ARFGAP2 – ADP ribosylation factor GTPase activating protein 2 in Canis lupus [A0A5F4BVD7]

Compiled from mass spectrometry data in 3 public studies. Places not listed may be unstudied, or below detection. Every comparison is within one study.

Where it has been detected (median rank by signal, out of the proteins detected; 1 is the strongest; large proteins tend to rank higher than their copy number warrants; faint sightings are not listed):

• mammary tumor | #1100 of 2000 (1 study)
• endothelial colony-forming cells | #2200 of 7200 (1 study)

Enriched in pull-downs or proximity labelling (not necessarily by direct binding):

• Pals1-APEX2-EGFP with H2O2 (0 min) vs no-peroxide control — streptavidin pull-downs of APEX2 proximity-labelled proteins from MDCK-II cells — quantified only in Pals1 0 min (n=3)